**Toxoplasma gondii 60S acidic ribosomal protein P0 (TGGT1_218410)**

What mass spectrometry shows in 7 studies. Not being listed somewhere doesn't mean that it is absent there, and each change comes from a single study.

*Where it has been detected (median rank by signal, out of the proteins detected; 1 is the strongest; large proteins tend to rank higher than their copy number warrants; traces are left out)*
* cultured cells [#52 of 2600 (1 study)]
* tachyzoites [#73 of 4400 (3 studies, 69 to 150)]

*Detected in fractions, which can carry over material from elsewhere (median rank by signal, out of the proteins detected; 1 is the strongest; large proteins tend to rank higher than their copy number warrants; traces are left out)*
* tachyzoites, cytoskeleton [#71 of 980 (1 study)]
* tachyzoites, vesicle-depleted supernatant [#52 of 510 (1 study)]
* tachyzoites, secreted proteins [#62 of 610 (1 study)]

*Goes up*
* cultured human cells | Toxoplasma gondii infection vs uninfected | quantified only in infected (n=6)